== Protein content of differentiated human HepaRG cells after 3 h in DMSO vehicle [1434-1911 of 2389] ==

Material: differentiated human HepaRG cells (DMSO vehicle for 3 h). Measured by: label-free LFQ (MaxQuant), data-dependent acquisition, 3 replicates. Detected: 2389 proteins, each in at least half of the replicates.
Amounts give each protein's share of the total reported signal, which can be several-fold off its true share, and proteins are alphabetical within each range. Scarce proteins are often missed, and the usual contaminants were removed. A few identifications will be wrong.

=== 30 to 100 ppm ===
* ABCB1 ATP-dependent translocase ABCB1
* ABCB8 Mitochondrial potassium channel ATP-binding subunit
* ABCC3 ATP-binding cassette sub-family C member 3
* ABCC8 ATP-binding cassette sub-family C member 8
* ABCF2 ATP-binding cassette sub-family F member 2
* ACAD10 Acyl-CoA dehydrogenase family member 10
* ACAD8 Isobutyryl-CoA dehydrogenase, mitochondrial
* ACOT7 Cytosolic acyl coenzyme A thioester hydrolase
* ACP2 Lysosomal acid phosphatase
* ACSF3 Malonate--CoA ligase ACSF3, mitochondrial
* ACTR1B Beta-centractin
* ADPRS ADP-ribosylhydrolase ARH3
* ADSL Adenylosuccinate lyase
* ADSS1 Adenylosuccinate synthetase isozyme 1
* AGFG2 Arf-GAP domain and FG repeat-containing protein 2
* AGXT2 Alanine--glyoxylate aminotransferase 2, mitochondrial
* AHSA1 Activator of 90 kDa heat shock protein ATPase homolog 1
* AIMP2 Aminoacyl tRNA synthase complex-interacting multifunctional protein 2
* AKR1C4 Aldo-keto reductase family 1 member C4
* ALDH18A1 Delta-1-pyrroline-5-carboxylate synthase
* ALYREF THO complex subunit 4
* ANKFY1 Rabankyrin-5
* ANO6 Anoctamin-6
* ANP32E Acidic leucine-rich nuclear phosphoprotein 32 family member E
* ANXA3 Annexin A3
* ANXA8L1 Annexin A8-like protein 1
* AP1M1 AP-1 complex subunit mu-1
* AP2A2 AP-2 complex subunit alpha-2
* API5 Apoptosis inhibitor 5
* APPL2 DCC-interacting protein 13-beta
* ARFGAP2 ADP-ribosylation factor GTPase-activating protein 2
* ARFGAP3 ADP-ribosylation factor GTPase-activating protein 3
* ARFIP1 Arfaptin-1
* ARHGAP1 Rho GTPase-activating protein 1
* ARL1 ADP-ribosylation factor-like protein 1
* ARMT1 Damage-control phosphatase ARMT1
* ATAD3A ATPase family AAA domain-containing protein 3A
* ATP13A1 Endoplasmic reticulum transmembrane helix translocase
* ATP2B4 Plasma membrane calcium-transporting ATPase 4
* ATP6V1D V-type proton ATPase subunit D
* ATR Serine/threonine-protein kinase ATR
* BCS1L Mitochondrial chaperone BCS1
* BIN1 Myc box-dependent-interacting protein 1
* BOLA2 BolA-like protein 2
* BZW1 eIF5-mimic protein 2
* CADM1 Cell adhesion molecule 1
* CAP2 Adenylyl cyclase-associated protein 2
* CARS2 Probable cysteine--tRNA ligase, mitochondrial
* CASK Peripheral plasma membrane protein CASK
* CASP1 Caspase-1
* CAVIN3 Caveolae-associated protein 3
* CCDC124 Coiled-coil domain-containing protein 124
* CCDC25 Coiled-coil domain-containing protein 25
* CCDC47 PAT complex subunit CCDC47
* CCDC51 Mitochondrial potassium channel
* CDH2 Cadherin-2
* CHCHD2/CHCHD2P9 Coiled-coil-helix-coiled-coil-helix domain-containing protein 2
* CHMP2A Charged multivesicular body protein 2a
* CHMP5 Charged multivesicular body protein 5
* CIAPIN1 Anamorsin
* CKB Creatine kinase B-type
* CLPX ATP-dependent clpX-like chaperone, mitochondrial
* CLTB Clathrin light chain B
* CLUH Clustered mitochondria protein homolog
* CNBP CCHC-type zinc finger nucleic acid binding protein
* CNN2 Calponin-2
* CNP 2',3'-cyclic-nucleotide 3'-phosphodiesterase
* COL18A1 Collagen alpha-1(XVIII) chain
* COMTD1 Catechol O-methyltransferase domain-containing protein 1
* COPS2 COP9 signalosome complex subunit 2
* COPS3 COP9 signalosome complex subunit 3
* COPS4 COP9 signalosome complex subunit 4
* COPS8 COP9 signalosome complex subunit 8
* COQ7 NADPH-dependent 3-demethoxyubiquinone 3-hydroxylase, mitochondrial
* COQ9 Ubiquinone biosynthesis protein COQ9, mitochondrial
* CORO1C Coronin-1C
* CPD Carboxypeptidase D
* CPED1 Cadherin-like and PC-esterase domain-containing protein 1
* CPNE1 Copine-1
* CPSF6 Cleavage and polyadenylation specificity factor subunit 6
* CRADD Death domain-containing protein CRADD
* CROCC Rootletin
* CSDE1 Cold shock domain-containing protein E1
* CSNK2B Casein kinase II subunit beta
* CSRP2 Cysteine and glycine-rich protein 2
* CTPS1 CTP synthase 1
* CTTN Src substrate cortactin
* CUTC Copper homeostasis protein cutC homolog
* CYP27A1 Sterol 26-hydroxylase, mitochondrial
* CYRIB/CYRIA CYFIP-related Rac1 interactor B
* DAP3 Small ribosomal subunit protein mS29
* DAZAP1 DAZ-associated protein 1
* DBI Acyl-CoA-binding protein
* DBNL Drebrin-like protein
* DCUN1D1 DCN1-like protein 1
* DDAH2 Putative hydrolase DDAH2
* DDX6 Probable ATP-dependent RNA helicase DDX6
* DEK Protein DEK
* DGAT1 Diacylglycerol O-acyltransferase 1
* DHODH Dihydroorotate dehydrogenase (quinone), mitochondrial
* DHX9 ATP-dependent RNA helicase A
* DIAPH1 Protein diaphanous homolog 1
* DLG1 Disks large homolog 1
* DNM2 Dynamin-2
* DPM1 Dolichol-phosphate mannosyltransferase subunit 1
* DPP9 Dipeptidyl peptidase 9
* DPYS Dihydropyrimidinase
* DRG2 Developmentally-regulated GTP-binding protein 2
* DTYMK Thymidylate kinase
* DUSP23 Dual specificity protein phosphatase 23
* DYNC1LI1 Cytoplasmic dynein 1 light intermediate chain 1
* EEA1 Early endosome antigen 1
* EIF2B4 Translation initiation factor eIF2B subunit delta
* EIF2S2 Eukaryotic translation initiation factor 2 subunit 2
* EIF3E Eukaryotic translation initiation factor 3 subunit E
* EIF3G Eukaryotic translation initiation factor 3 subunit G
* EIF3J Eukaryotic translation initiation factor 3 subunit J
* EIF3L Eukaryotic translation initiation factor 3 subunit L
* EIF5B Eukaryotic translation initiation factor 5B
* EMC2 ER membrane protein complex subunit 2
* EMD Emerin
* EML2 Echinoderm microtubule-associated protein-like 2
* EML4 Echinoderm microtubule-associated protein-like 4
* ENAH Protein enabled homolog
* ENPP1 Ectonucleotide pyrophosphatase/phosphodiesterase family member 1
* ENTPD5 Nucleoside diphosphate phosphatase ENTPD5
* EPB41L3 Band 4.1-like protein 3
* ERMP1 Endoplasmic reticulum metallopeptidase 1
* ETF1 Eukaryotic peptide chain release factor subunit 1
* EWSR1 RNA-binding protein EWS
* FAM114A2 Protein FAM114A2
* FAM98A Protein FAM98A
* FAM98B Protein FAM98B
* FARSB Phenylalanine--tRNA ligase beta subunit
* FDFT1 Squalene synthase
* FHIT Bis(5'-adenosyl)-triphosphatase
* FREM3 FRAS1-related extracellular matrix protein 3
* FUBP3 Far upstream element-binding protein 3
* FUNDC2 FUN14 domain-containing protein 2
* FXR1 RNA-binding protein FXR1
* G3BP2 Ras GTPase-activating protein-binding protein 2
* GBA1 Lysosomal acid glucosylceramidase
* GBA3 Cytosolic beta-glucosidase
* GBP1 Guanylate-binding protein 1
* GCAT 2-amino-3-ketobutyrate coenzyme A ligase, mitochondrial
* GFPT1 Glutamine--fructose-6-phosphate aminotransferase [isomerizing] 1
* GLA Alpha-galactosidase A
* GLG1 Golgi apparatus protein 1
* GLYCTK Glycerate kinase
* GMPPB Mannose-1-phosphate guanylyltransferase catalytic subunit beta
* GMPR2 GMP reductase 2
* GMPS GMP synthase [glutamine-hydrolyzing]
* GNAO1 Guanine nucleotide-binding protein G(o) subunit alpha
* GNAS Guanine nucleotide-binding protein G(s) subunit alpha isoforms XLas
* GNE Bifunctional UDP-N-acetylglucosamine 2-epimerase/N-acetylmannosamine kinase
* GNPNAT1 Glucosamine 6-phosphate N-acetyltransferase
* GPC1 Glypican-1
* GPS1 COP9 signalosome complex subunit 1
* GRB2 Growth factor receptor-bound protein 2
* GRSF1 G-rich sequence factor 1
* GSN Gelsolin
* GSTM4 Glutathione S-transferase Mu 4
* GSTT2B/GSTT2 Glutathione S-transferase theta-2B
* HAAO 3-hydroxyanthranilate 3,4-dioxygenase
* HARS1 Histidine--tRNA ligase, cytoplasmic
* HCCS Holocytochrome c-type synthase
* HDAC6 Protein deacetylase HDAC6
* HDHD5 Haloacid dehalogenase-like hydrolase domain-containing 5
* HIGD2A HIG1 domain family member 2A, mitochondrial
* HMGB3 High mobility group protein B3
* HNRNPA0 Heterogeneous nuclear ribonucleoprotein A0
* HNRNPAB Heterogeneous nuclear ribonucleoprotein A/B
* HNRNPH2 Heterogeneous nuclear ribonucleoprotein H2
* HNRNPH3 Heterogeneous nuclear ribonucleoprotein H3
* HOGA1 4-hydroxy-2-oxoglutarate aldolase, mitochondrial
* HPGD 15-hydroxyprostaglandin dehydrogenase [NAD(+)]
* HSD11B1 11-beta-hydroxysteroid dehydrogenase 1
* HSD3B7 3 beta-hydroxysteroid dehydrogenase type 7
* HSPH1 Heat shock protein 105 kDa
* HTRA1 Serine protease HTRA1
* IAH1 Isoamyl acetate-hydrolyzing esterase 1 homolog
* IARS1 Isoleucine--tRNA ligase, cytoplasmic
* ICAM1 Intercellular adhesion molecule 1
* IFI16 Gamma-interferon-inducible protein 16
* IGF2BP3 Insulin-like growth factor 2 mRNA-binding protein 3
* IGF2R Cation-independent mannose-6-phosphate receptor
* IGSF8 Immunoglobulin superfamily member 8
* ILF2 Interleukin enhancer-binding factor 2
* ILVBL 2-hydroxyacyl-CoA lyase 2
* IST1 IST1 homolog
* ITGAV Integrin alpha-V
* ITPA Inosine triphosphate pyrophosphatase
* JPT1 Jupiter microtubule associated homolog 1
* JPT2 Jupiter microtubule associated homolog 2
* KDSR 3-ketodihydrosphingosine reductase
* KLC4 Kinesin light chain 4
* KPNA6 Importin subunit alpha-7
* LAMTOR2 Ragulator complex protein LAMTOR2
* LAMTOR4 Ragulator complex protein LAMTOR4
* LANCL1 Glutathione S-transferase LANCL1
* LARS1 Leucine--tRNA ligase, cytoplasmic
* LBR Delta(14)-sterol reductase LBR
* LGALS1 Galectin-1
* LRPAP1 Alpha-2-macroglobulin receptor-associated protein
* LSM2 U6 snRNA-associated Sm-like protein LSm2
* LSM4 U6 snRNA-associated Sm-like protein LSm4
* LSM6 U6 snRNA-associated Sm-like protein LSm6
* LSS Lanosterol synthase
* LYRM4 LYR motif-containing protein 4
* LYRM7 Complex III assembly factor LYRM7
* MAGT1 Dolichyl-diphosphooligosaccharide--protein glycosyltransferase subunit MAGT1
* MAPRE2 Microtubule-associated protein RP/EB family member 2
* MARCHF5 E3 ubiquitin-protein ligase MARCHF5
* MAVS Mitochondrial antiviral-signaling protein
* MBNL1/MBNL2/MBNL3 Muscleblind-like protein 1
* MCU Calcium uniporter protein, mitochondrial
* MFF Mitochondrial fission factor
* MIA3 Transport and Golgi organization protein 1 homolog
* MICOS10 MICOS complex subunit MIC10
* MLXIPL Carbohydrate-responsive element-binding protein
* MPDU1 Mannose-P-dolichol utilization defect 1 protein
* MRPL1 Large ribosomal subunit protein uL1m
* MRPL11 Large ribosomal subunit protein uL11m
* MRPL13 Large ribosomal subunit protein uL13m
* MRPL14 Large ribosomal subunit protein uL14m
* MRPL16 Large ribosomal subunit protein uL16m
* MRPL17 Large ribosomal subunit protein bL17m
* MRPL18 Large ribosomal subunit protein uL18m
* MRPL20 Large ribosomal subunit protein bL20m
* MRPL21 Large ribosomal subunit protein bL21m
* MRPL24 Large ribosomal subunit protein uL24m
* MRPL28 Large ribosomal subunit protein bL28m
* MRPL37 Large ribosomal subunit protein mL37
* MRPL38 Large ribosomal subunit protein mL38
* MRPL39 Large ribosomal subunit protein mL39
* MRPL40 Large ribosomal subunit protein mL40
* MRPL43 Large ribosomal subunit protein mL43
* MRPL44 Large ribosomal subunit protein mL44
* MRPL47 Large ribosomal subunit protein uL29m
* MRPL48 Large ribosomal subunit protein mL48
* MRPL49 Large ribosomal subunit protein mL49
* MRPL57 Large ribosomal subunit protein mL63
* MRPS10 Small ribosomal subunit protein uS10m
* MRPS12 Small ribosomal subunit protein uS12m
* MRPS15 Small ribosomal subunit protein uS15m
* MRPS17 Small ribosomal subunit protein uS17m
* MRPS18A Large ribosomal subunit protein mL66
* MRPS18B Small ribosomal subunit protein mS40
* MRPS2 Small ribosomal subunit protein uS2m
* MRPS21 Small ribosomal subunit protein bS21m
* MRPS23 Small ribosomal subunit protein mS23
* MRPS25 Small ribosomal subunit protein mS25
* MRPS26 Small ribosomal subunit protein mS26
* MRPS27 Small ribosomal subunit protein mS27
* MRPS30 Large ribosomal subunit protein mL65
* MRPS31 Small ribosomal subunit protein mS31
* MRPS34 Small ribosomal subunit protein mS34
* MRPS5 Small ribosomal subunit protein uS5m
* MRPS7 Small ribosomal subunit protein uS7m
* MT-CO1 Cytochrome c oxidase subunit 1
* MTRES1 Mitochondrial transcription rescue factor 1
* MTX1 Metaxin-1
* MYLK Myosin light chain kinase, smooth muscle
* MYO18A Unconventional myosin-XVIIIa
* NAGA Alpha-N-acetylgalactosaminidase
* NAGK N-acetyl-D-glucosamine kinase
* NAPG Gamma-soluble NSF attachment protein
* NCLN BOS complex subunit NCLN
* NDUFA7 NADH dehydrogenase [ubiquinone] 1 alpha subcomplex subunit 7
* NDUFAF2 NADH dehydrogenase [ubiquinone] 1 alpha subcomplex assembly factor 2
* NDUFB11 NADH dehydrogenase [ubiquinone] 1 beta subcomplex subunit 11, mitochondrial
* NDUFB3 NADH dehydrogenase [ubiquinone] 1 beta subcomplex subunit 3
* NDUFB7 NADH dehydrogenase [ubiquinone] 1 beta subcomplex subunit 7
* NDUFS7 NADH dehydrogenase [ubiquinone] iron-sulfur protein 7, mitochondrial
* NENF Neudesin
* NFIC Nuclear factor 1 C-type
* NHERF2 Na(+)/H(+) exchange regulatory cofactor NHE-RF2
* NHLRC2 NHL repeat-containing protein 2
* NIBAN2 Protein Niban 2
* NME3 Nucleoside diphosphate kinase 3
* NMNAT1 Nicotinamide/nicotinic acid mononucleotide adenylyltransferase 1
* NOL3 Nucleolar protein 3
* NSFL1C NSFL1 cofactor p47
* NT5C 5'(3')-deoxyribonucleotidase, cytosolic type
* NT5C2 Cytosolic purine 5'-nucleotidase
* NTPCR Cancer-related nucleoside-triphosphatase
* NUBP2 Cytosolic Fe-S cluster assembly factor NUBP2
* NUDCD2 NudC domain-containing protein 2
* NUDT19 Acyl-coenzyme A diphosphatase NUDT19
* OS9 Protein OS-9
* OSTF1 Osteoclast-stimulating factor 1
* OXA1L Mitochondrial inner membrane protein OXA1L
* OXSM 3-oxoacyl-[acyl-carrier-protein] synthase, mitochondrial
* OXSR1 Serine/threonine-protein kinase OSR1
* P4HA1 Prolyl 4-hydroxylase subunit alpha-1
* P4HA2 Prolyl 4-hydroxylase subunit alpha-2
* PABPN1 Polyadenylate-binding protein 2
* PAFAH1B1 Platelet-activating factor acetylhydrolase IB subunit beta
* PAFAH1B3 Platelet-activating factor acetylhydrolase IB subunit alpha1
* PAK2 Serine/threonine-protein kinase PAK 2
* PBXIP1 Pre-B-cell leukemia transcription factor-interacting protein 1
* PCBD2 Pterin-4-alpha-carbinolamine dehydratase 2
* PCDHA9/PCDHA7 Protocadherin alpha-9
* PDAP1 28 kDa heat- and acid-stable phosphoprotein
* PDE12 2',5'-phosphodiesterase 12
* PDP1 [Pyruvate dehydrogenase [acetyl-transferring]]-phosphatase 1, mitochondrial
* PDPR Pyruvate dehydrogenase phosphatase regulatory subunit, mitochondrial
* PDXP Chronophin
* PEA15 Astrocytic phosphoprotein PEA-15
* PEX19 Peroxisomal biogenesis factor 19
* PFDN1 Prefoldin subunit 1
* PFDN6 Prefoldin subunit 6
* PFN2 Profilin-2
* PGAM5 Serine/threonine-protein phosphatase PGAM5, mitochondrial
* PHYH Phytanoyl-CoA dioxygenase, peroxisomal
* PIP4K2A Phosphatidylinositol 5-phosphate 4-kinase type-2 alpha
* PLIN3 Perilipin-3
* PLOD2 Procollagen-lysine,2-oxoglutarate 5-dioxygenase 2
* PLOD3 Multifunctional procollagen lysine hydroxylase and glycosyltransferase LH3
* PLS1 Plastin-1
* PLXNB2 Plexin-B2
* PNPLA8 Calcium-independent phospholipase A2-gamma
* PNPT1 Polyribonucleotide nucleotidyltransferase 1, mitochondrial
* PPCS Phosphopantothenate--cysteine ligase
* PPIL1 Peptidyl-prolyl cis-trans isomerase-like 1
* PPM1G Protein phosphatase 1G
* PPME1 Protein phosphatase methylesterase 1
* PPP2R2A Serine/threonine-protein phosphatase 2A 55 kDa regulatory subunit B alpha isoform
* PPP3CA/PPP3CB/PPP3CC Protein phosphatase 3 catalytic subunit alpha
* PPP6C Serine/threonine-protein phosphatase 6 catalytic subunit
* PREP Prolyl endopeptidase
* PRKRA Interferon-inducible double-stranded RNA-dependent protein kinase activator A
* PRODH Proline dehydrogenase 1, mitochondrial
* PRPF19 Pre-mRNA-processing factor 19
* PRPS1 Ribose-phosphate pyrophosphokinase 1
* PRPSAP2 Phosphoribosyl pyrophosphate synthase-associated protein 2
* PRRC1 Protein PRRC1
* PSAT1 Phosphoserine aminotransferase
* PSMB9 Proteasome subunit beta type-9
* PSMD8 26S proteasome non-ATPase regulatory subunit 8
* PSMD9 26S proteasome non-ATPase regulatory subunit 9
* PSME3 Proteasome activator complex subunit 3
* PSPC1 Paraspeckle component 1
* PTCD3 Small ribosomal subunit protein mS39
* PTER N-acetyltaurine hydrolase
* PTPA Serine/threonine-protein phosphatase 2A activator
* PUDP Pseudouridine-5'-phosphatase
* PYM1 Partner of Y14 and mago
* RAB13 Ras-related protein Rab-13
* RAB35 Ras-related protein Rab-35
* RAB5A Ras-related protein Rab-5A
* RAB5B Ras-related protein Rab-5B
* RAB8A Ras-related protein Rab-8A
* RAD23B UV excision repair protein RAD23 homolog B
* RARS2 Probable arginine--tRNA ligase, mitochondrial
* RBBP4 Histone-binding protein RBBP4
* RBBP7 Histone-binding protein RBBP7
* RBM3 RNA-binding protein 3
* RBM39 RNA-binding protein 39
* RBX1 E3 ubiquitin-protein ligase RBX1
* RCN2 Reticulocalbin-2
* RDH14 Retinol dehydrogenase 14
* RHEB GTP-binding protein Rheb
* RHOB Rho-related GTP-binding protein RhoB
* RHOT2 Mitochondrial Rho GTPase 2
* RNASET2 Ribonuclease T2
* RPA2 Replication protein A 32 kDa subunit
* RTCA RNA 3'-terminal phosphate cyclase
* RTKN Rhotekin
* S100A16 Protein S100-A16
* SACM1L Phosphatidylinositol-3-phosphatase SAC1
* SAE1 SUMO-activating enzyme subunit 1
* SAMHD1 Deoxynucleoside triphosphate triphosphohydrolase SAMHD1
* SARDH Sarcosine dehydrogenase, mitochondrial
* SCLY Selenocysteine lyase
* SCO2 Protein SCO2 homolog, mitochondrial
* SCPEP1 Retinoid-inducible serine carboxypeptidase
* SCRN2 Secernin-2
* SDF2 Stromal cell-derived factor 2
* SDHD Succinate dehydrogenase [ubiquinone] cytochrome b small subunit, mitochondrial
* SDR39U1 Epimerase family protein SDR39U1
* SEC23IP SEC23-interacting protein
* SEC24C Protein transport protein Sec24C
* SELENOI Ethanolaminephosphotransferase 1
* SEPHS2 Selenide, water dikinase 2
* SEPTIN8 Septin-8
* SGTA Small glutamine-rich tetratricopeptide repeat-containing protein alpha
* SH3BGRL Adapter SH3BGRL
* SHPK Sedoheptulokinase
* SIGMAR1 Sigma non-opioid intracellular receptor 1
* SLC25A22 Mitochondrial glutamate carrier 1
* SLC27A2 Long-chain fatty acid transport protein 2
* SLC35A4 SLC35A4 upstream open reading frame protein
* SLC37A4 Glucose-6-phosphate exchanger SLC37A4
* SNAP29 Synaptosomal-associated protein 29
* SNRNP70 U1 small nuclear ribonucleoprotein 70 kDa
* SNRPE Small nuclear ribonucleoprotein E
* SNTB1 Beta-1-syntrophin
* SNU13 NHP2-like protein 1
* SNX1 Sorting nexin-1
* SNX12 Sorting nexin-12
* SNX5 Sorting nexin-5
* SNX9 Sorting nexin-9
* SPCS3 Signal peptidase complex subunit 3
* SQSTM1 Sequestosome-1
* SRM Spermidine synthase
* SRP54 Signal recognition particle subunit SRP54
* SRP72 Signal recognition particle subunit SRP72
* SRRT Serrate RNA effector molecule homolog
* SRSF11 Serine/arginine-rich splicing factor 11
* SRSF4 Serine/arginine-rich splicing factor 4
* STAT1 Signal transducer and activator of transcription 1-alpha/beta
* STAT3 Signal transducer and activator of transcription 3
* STIM1 Stromal interaction molecule 1
* STK25/STK26/STK24 Serine/threonine-protein kinase 25
* STT3B Dolichyl-diphosphooligosaccharide--protein glycosyltransferase subunit STT3B
* SUGT1 Protein SGT1 homolog
* SUOX Sulfite oxidase, mitochondrial
* SURF1 Surfeit locus protein 1
* SUSD2 Sushi domain-containing protein 2
* TARS2 Threonine--tRNA ligase, mitochondrial
* TAX1BP3 Tax1-binding protein 3
* TBCB Tubulin-folding cofactor B
* TBL2 Transducin beta-like protein 2
* TBRG4 FAST kinase domain-containing protein 4
* TFRC Transferrin receptor protein 1
* THEM6 Protein THEM6
* THNSL1 Threonine synthase-like 1
* TIGAR Fructose-2,6-bisphosphatase TIGAR
* TIMM23/TIMM23B Mitochondrial import inner membrane translocase subunit Tim23
* TIMM44 Mitochondrial import inner membrane translocase subunit TIM44
* TIMM8B Mitochondrial import inner membrane translocase subunit Tim8 B
* TJP2 Tight junction protein 2
* TK2 Thymidine kinase 2, mitochondrial
* TM9SF4 Transmembrane 9 superfamily member 4
* TMED2 Transmembrane emp24 domain-containing protein 2
* TMEM43 Transmembrane protein 43
* TMOD3 Tropomodulin-3
* TMPO Lamina-associated polypeptide 2, isoforms beta/gamma
* TMX2 Thioredoxin-related transmembrane protein 2
* TNKS1BP1 182 kDa tankyrase-1-binding protein
* TNPO1 Transportin-1
* TNS3 Tensin-3
* TOR1AIP2 Torsin-1A-interacting protein 2
* TPMT Thiopurine S-methyltransferase
* TPP2 Tripeptidyl-peptidase 2
* TRMT10C tRNA methyltransferase 10 homolog C
* TRMT112 Multifunctional methyltransferase subunit TRM112-like protein
* TSPO Translocator protein
* TWF1 Twinfilin-1
* TWF2 Twinfilin-2
* TXNDC12 Thioredoxin domain-containing protein 12
* U2AF2 Splicing factor U2AF 65 kDa subunit
* UBA2 SUMO-activating enzyme subunit 2
* UBA3 NEDD8-activating enzyme E1 catalytic subunit
* UBAP2L Ubiquitin-associated protein 2-like
* UBE2I SUMO-conjugating enzyme UBC9
* UBE2K Ubiquitin-conjugating enzyme E2 K
* UBE2L3 Ubiquitin-conjugating enzyme E2 L3
* UBE2V1 Ubiquitin-conjugating enzyme E2 variant 1
* UBE2V2 Ubiquitin-conjugating enzyme E2 variant 2
* UFC1 Ubiquitin-fold modifier-conjugating enzyme 1
* UFD1 Ubiquitin recognition factor in ER-associated degradation protein 1
* UFL1 E3 UFM1-protein ligase 1
* UMPS Uridine 5'-monophosphate synthase
* USP9X Ubiquitin carboxyl-terminal hydrolase 9X
* VASP Vasodilator-stimulated phosphoprotein
* VPS26A Vacuolar protein sorting-associated protein 26A
* VPS29 Vacuolar protein sorting-associated protein 29
* VPS4B Vacuolar protein sorting-associated protein 4B
* VTA1 Vacuolar protein sorting-associated protein VTA1 homolog
* XPNPEP1 Xaa-Pro aminopeptidase 1
* XPNPEP3 Xaa-Pro aminopeptidase 3
* XPO1 Exportin-1
* XRN2 5'-3' exoribonuclease 2
* ZC3H15 Zinc finger CCCH domain-containing protein 15
* ZMPSTE24 CAAX prenyl protease 1 homolog
* ZRANB2 Zinc finger Ran-binding domain-containing protein 2